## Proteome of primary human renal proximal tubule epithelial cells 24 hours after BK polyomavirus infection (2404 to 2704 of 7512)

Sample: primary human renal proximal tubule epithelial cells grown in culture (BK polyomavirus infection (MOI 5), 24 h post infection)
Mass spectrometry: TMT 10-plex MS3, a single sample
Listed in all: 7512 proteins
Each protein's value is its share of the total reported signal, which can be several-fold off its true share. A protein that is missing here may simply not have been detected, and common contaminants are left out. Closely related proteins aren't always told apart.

rank	symbol	abundance (ppm)
2404	AKAP8	110
2405	BTF3L4	110
2406	PPP1R12C	110
2407	C1QBP	110
2408	MRPS35	110
2409	DENR	110
2410	SNX27	110
2411	SNX3	110
2412	SPOCK1	110
2413	AKAP11	110
2414	WDR81	110
2415	SNX2	110
2416	OSBPL10	110
2417	NT5C3A	110
2418	SLC12A2	110
2419	RNMT	110
2420	PPP2R1B	110
2421	NDUFV3	110
2422	DARS2	110
2423	DIMT1	110
2424	TSFM	110
2425	WRNIP1	110
2426	COG5	110
2427	STOM	110
2428	NCBP2	110
2429	COG6	110
2430	RAP1B	110
2431	MAPKAPK2	110
2432	BMP1	110
2433	TOR1AIP2	110
2434	ERAL1	110
2435	TIPRL	110
2436	SNX4	110
2437	ARFGAP3	110
2438	FKBP3	110
2439	DCTD	110
2440	CPT1A	110
2441	ZNF326	110
2442	SNTB2	110
2443	GTPBP10	110
2444	NELFA	110
2445	VPS16	110
2446	PLEKHA6	110
2447	ABCC1	110
2448	CTNNA2	110
2449	CSNK2A1	110
2450	NEDD4L	110
2451	PRIMPOL	110
2452	CDH2	110
2453	TAOK2	110
2454	USP34	110
2455	ODR4	110
2456	SRCAP	110
2457	TOMM40	110
2458	ORC3	110
2459	PSMB4	110
2460	CSK	110
2461	ZZEF1	110
2462	NCS1	110
2463	MEAK7	110
2464	UPF3B	110
2465	PTGES2	110
2466	OSBPL3	110
2467	EPG5	110
2468	MCUB	110
2469	SMAP	110
2470	CYB5R4	110
2471	AASS	110
2472	MTIF2	110
2473	CNPY2	110
2474	DNAJC9	110
2475	GCDH	110
2476	USP13	110
2477	NFS1	110
2478	NSDHL	110
2479	PRDX2	110
2480	GLB1	110
2481	HAT1	110
2482	UBLCP1	110
2483	SMC5	110
2484	PARP12	110
2485	MPP1	110
2486	EIF6	110
2487	WASL	110
2488	C2CD5	110
2489	DDX60	110
2490	MKRN2	110
2491	CCDC88C	110
2492	FANCD2	110
2493	HSPB8	110
2494	CEP131	110
2495	RASAL1	110
2496	RP2	110
2497	CDC40	110
2498	ESF1	110
2499	BTBD2	110
2500	YES1	110
2501	H2BC20P	110
2502	DYNLT1	110
2503	NOB1	110
2504	DDOST	110
2505	CRYZL1	110
2506	SH2D4A	110
2507	SNRPGP15	110
2508	RFC2	110
2509	CYP51A1	110
2510	AGK	110
2511	PYCR2	110
2512	EMC3	110
2513	ABCF3	110
2514	TUBGCP3	110
2515	DNAJB12	110
2516	DDX56	110
2517	PTGR2	110
2518	DLGAP5	110
2519	BCCIP	110
2520	NDUFB11	110
2521	TACC2	110
2522	NOL10	110
2523	QKI	110
2524	CZIB	110
2525	PEPD	110
2526	RB1CC1	110
2527	SRSF7	110
2528	INTS9	110
2529	CHAF1A	110
2530	DNAAF10	110
2531	RHBDF2	110
2532	GAPVD1	110
2533	PIR	110
2534	GYG1	110
2535	RBM33	110
2536	MEPCE	110
2537	NAGK	110
2538	HMGCS1	110
2539	GOLPH3	110
2540	LYN	110
2541	DCTN3	110
2542	RALBP1	110
2543	BMP2K	110
2544	TRIP6	110
2545	CALCOCO2	110
2546	DMXL2	110
2547	VWA5A	110
2548	PPP1R9A	110
2549	SULT1A1	110
2550	GMFB	110
2551	ISYNA1	110
2552	ZMYM4	110
2553	DBI	110
2554	PPWD1	110
2555	PRPSAP1	110
2556	SORBS1	110
2557	HACL1	110
2558	RIOK2	110
2559	DCAF13	110
2560	MAP3K4	110
2561	LSS	110
2562	H3BRJ5	110
2563	CLINT1	110
2564	USP19	110
2565	SRSF11	110
2566	GNL3L	110
2567	EED	110
2568	CARHSP1	110
2569	PLD1	110
2570	APRT	110
2571	TNIP1	110
2572	ARHGAP17	110
2573	SLC4A1AP	110
2574	STXBP1	110
2575	CWC22	110
2576	OCIAD2	100
2577	NEDD4	100
2578	SPTLC2	100
2579	SH3PXD2A	100
2580	BCKDHA	100
2581	IRGQ	100
2582	THYN1	100
2583	ACTR3B	100
2584	CBX1	100
2585	CRYM	100
2586	PKP4	100
2587	RAD21	100
2588	CHP1	100
2589	NIFK	100
2590	SEC22B	100
2591	CWC15	100
2592	STAG1	100
2593	C12orf57	100
2594	LPIN3	100
2595	IK	100
2596	ACSL5	100
2597	MCFD2	100
2598	ELP3	100
2599	GUSB	100
2600	NCSTN	100
2601	CHD8	100
2602	TNFSF10	100
2603	MINPP1	100
2604	EP400	100
2605	ILKAP	100
2606	ACTBL2	100
2607	NEDD8-MDP1	100
2608	KIF23	100
2609	PKN1	100
2610	SNRNP40	100
2611	NSUN5	100
2612	DENND10	100
2613	AAMDC	100
2614	NDUFB10	100
2615	RAB14	100
2616	SREK1	100
2617	BUD31	100
2618	RELB	100
2619	PSMG1	100
2620	ATR	100
2621	RCC2	100
2622	PLEKHA1	100
2623	PPAT	100
2624	H0YHG0	100
2625	CPT2	100
2626	SEC62	100
2627	COMMD3-BMI1	100
2628	TRIM38	100
2629	UBE2M	100
2630	GPAT3	100
2631	UBAP1	100
2632	DSTN	100
2633	NELFE	100
2634	FNIP1	100
2635	MYCBP	100
2636	RRAS2	100
2637	NUF2	100
2638	NUDCD1	100
2639	CTBP1	100
2640	KIF20B	100
2641	FNTA	100
2642	PEX19	100
2643	MAST4	100
2644	VEZT	100
2645	PFN2	100
2646	ARFIP1	100
2647	ATAD3A	100
2648	ICA1	100
2649	EDF1	100
2650	PEX11B	100
2651	NUSAP1	100
2652	LPIN1	100
2653	PPP1R13L	100
2654	TFE3	100
2655	SCAF4	100
2656	WDR11	100
2657	FOXRED1	100
2658	NDUFS3	100
2659	FANCI	100
2660	ZRANB2	100
2661	FAM83H	100
2662	IDH3A	100
2663	MICU2	100
2664	RPA2	100
2665	NUP107	100
2666	NOA1	100
2667	RDH13	100
2668	CBR3	100
2669	NHLRC2	100
2670	TMX2	100
2671	RPS24	100
2672	BRIX1	100
2673	CSNK2B	100
2674	ABCC3	100
2675	MRPS5	100
2676	HSPA2	100
2677	MLKL	100
2678	ANO10	100
2679	PDCD4	100
2680	RTKN	100
2681	MRM3	100
2682	NIT1	100
2683	LIMD2	100
2684	NSD3	100
2685	FAM111B	100
2686	FN3KRP	100
2687	TRNT1	100
2688	OBI1	100
2689	QRICH1	100
2690	NDUFA5	100
2691	BABAM2	100
2692	ZDHHC5	100
2693	RGS3	100
2694	MACROH2A2	100
2695	ERGIC1	100
2696	TOP3B	100
2697	RBBP7	100
2698	ZMYM3	100
2699	ADRM1	100
2700	HELZ2	100
2701	MT1L	100
2702	DNAJA3	100
2703	MRPS18B	100
2704	CDK17	100